**vil1 Villin-1 in Danio rerio**

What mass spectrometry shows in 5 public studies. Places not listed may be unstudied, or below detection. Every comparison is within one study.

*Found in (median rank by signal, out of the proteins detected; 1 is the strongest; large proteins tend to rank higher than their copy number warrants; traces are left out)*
  gut  no. 16 of 480 (1 study)
  liver  no. 95 of 700 (1 study)
  eye  no. 500 of 2700 (1 study)
  gastrointestinal tract  no. 570 of 1700 (1 study)
  larval trunk  no. 2300 of 5700 (1 study)

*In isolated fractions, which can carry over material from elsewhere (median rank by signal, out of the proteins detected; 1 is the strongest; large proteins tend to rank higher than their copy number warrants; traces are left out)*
  retina photoreceptors, outer segments  no. 170 of 1000 (1 study)